Title: SH3BGR (SH3 domain binding glutamate-rich protein) in Equus caballus

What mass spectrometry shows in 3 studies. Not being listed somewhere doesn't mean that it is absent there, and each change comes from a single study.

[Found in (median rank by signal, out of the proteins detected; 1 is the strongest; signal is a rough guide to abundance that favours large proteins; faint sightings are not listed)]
• left ventricle [no. 570 of 3600 (2 studies, 530 to 620)]
• right atrium [no. 660 of 3900 (2 studies, 600 to 720)]
• left atrium [no. 670 of 3100 (3 studies, 650 to 810)]
• right ventricle [no. 830 of 4600 (1 study)]